**SUI1 – Translation initiation factor eIF1 in Candida albicans**

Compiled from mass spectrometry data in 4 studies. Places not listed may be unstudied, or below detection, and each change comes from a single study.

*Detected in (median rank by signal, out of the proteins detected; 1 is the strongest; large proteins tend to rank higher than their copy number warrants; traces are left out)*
cultured cells — no. 700 of 3600 (3 studies, 590 to 1900)
bone marrow-derived macrophages (Mus musculus with Candida albicans) — no. 3000 of 9300 (1 study)

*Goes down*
15 min copper stress vs before copper, wild type — Candida albicans cells — 2.3× (n=3)